Title: Sacsin (SACS) in Sus scrofa

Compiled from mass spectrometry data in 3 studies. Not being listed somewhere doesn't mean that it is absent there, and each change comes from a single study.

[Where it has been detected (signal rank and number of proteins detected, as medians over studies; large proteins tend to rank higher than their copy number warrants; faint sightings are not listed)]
  ileal contents	no. 58 of 270 (1 study)
  caudate nucleus	no. 680 of 5100 (1 study)
  cerebral cortex	no. 1200 of 4600 (1 study)
  longissimus dorsi muscle	no. 2400 of 5100 (1 study)